# Inositol polyphosphate multikinase (ARG82) in Saccharomyces cerevisiae [P07250]

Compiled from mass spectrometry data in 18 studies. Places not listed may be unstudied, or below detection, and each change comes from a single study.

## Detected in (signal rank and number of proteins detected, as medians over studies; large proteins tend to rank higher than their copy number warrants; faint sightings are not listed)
cultured cells	no. 2500 of 4000 (11 studies, middle half 1800 to 2700)

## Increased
42 °C for 60 min vs 25 °C, Hsf1-depleted Msn2/4-deleted cells, in Saccharomyces cerevisiae cells: quantified only in Mutant pellet 42C (n=3)
42 °C for 30 min vs 25 °C, Hsf1-depleted Msn2/4-deleted cells, in Saccharomyces cerevisiae anchor-away strain cells: quantified only in Mutant 42C (n=3)
Hsf1 depletion with Msn2/Msn4 deletion vs control strain, at 42 °C for 30 min, in Saccharomyces cerevisiae anchor-away strain cells: quantified only in Mutant 42C (n=3)
rrp6 deletion vs wild type, both naive, in Saccharomyces cerevisiae BY4741 rrp6 deletion cells vs Saccharomyces cerevisiae BY4741 wild-type cells: 1.5-fold (n=4)
desiccated and rehydrated soluble fraction vs total lysate, in clarified lysate of Saccharomyces cerevisiae BY4742 cells from log-phase culture: 2.2-fold (n=3)

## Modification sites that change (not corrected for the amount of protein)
S306 phosphorylation (P07250): starvation vs exponential growth, in Saccharomyces cerevisiae BY4741 cells: 14-fold higher (n=2)
S97 phosphorylation (P07250): rapamycin for 1 h vs untreated, in npr1 deletion cells, in Saccharomyces cerevisiae cells grown in synthetic dextrose complete medium: 2-fold higher (n=3)
S97 phosphorylation (P07250): 8 days of starvation vs exponential growth, both untreated, in Saccharomyces cerevisiae cells grown in SD medium: 8-fold higher (n=3)
S97 phosphorylation (P07250): nitrogen starvation vs exponential growth, wild type, in Saccharomyces cerevisiae wild-type cells grown in synthetic dextrose complete medium: 2.1-fold higher (n=6)
S97 phosphorylation (P07250): starvation vs exponential growth, in Saccharomyces cerevisiae BY4741 cells: 14-fold higher (n=2)
T98 phosphorylation (P07250): 8 days of starvation vs exponential growth, both untreated, in Saccharomyces cerevisiae cells grown in SD medium: quantified only in day 8 untreated (n=3)
T98 phosphorylation (P07250): nitrogen starvation vs exponential growth, wild type, in Saccharomyces cerevisiae wild-type cells grown in synthetic dextrose complete medium: 1.5-fold higher (n=6)
T98 phosphorylation (P07250): SPO11 (DNA breaks) vs spo11-Y135F catalytic mutant (no breaks), in meiotic prophase-arrested ndt80 pph3 deletion Saccharomyces cerevisiae diploid cells: 10-fold lower (n=3)